Title: Chlorocebus sabaeus S10_plectin domain-containing protein (A0A0D9SBL4)

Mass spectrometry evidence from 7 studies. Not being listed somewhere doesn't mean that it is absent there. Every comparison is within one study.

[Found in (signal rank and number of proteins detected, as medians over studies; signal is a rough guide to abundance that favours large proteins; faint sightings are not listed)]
COS-7 cells  no. 220 of 7900 (1 study)
Vero E6 cells (Chlorocebus sabaeus with Severe acute respiratory syndrome coronavirus 2)  no. 280 of 2900 (6 studies, 140 to 1000)
Vero E6 cells  no. 820 of 5100 (2 studies, 310 to 1300)